**Proteasome 20S subunit alpha 2 (PSMA2), Macaca fascicularis**

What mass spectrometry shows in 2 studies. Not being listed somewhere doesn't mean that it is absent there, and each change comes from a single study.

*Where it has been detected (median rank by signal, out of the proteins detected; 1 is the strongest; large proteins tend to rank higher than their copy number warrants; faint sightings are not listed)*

cerebral cortex  #2100 of 5300 (1 study)
spinal cord  #2300 of 5200 (1 study)

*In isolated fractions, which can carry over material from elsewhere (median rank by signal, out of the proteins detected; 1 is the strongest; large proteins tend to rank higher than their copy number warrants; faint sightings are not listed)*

cerebral cortex, synaptosomes  #840 of 7900 (1 study)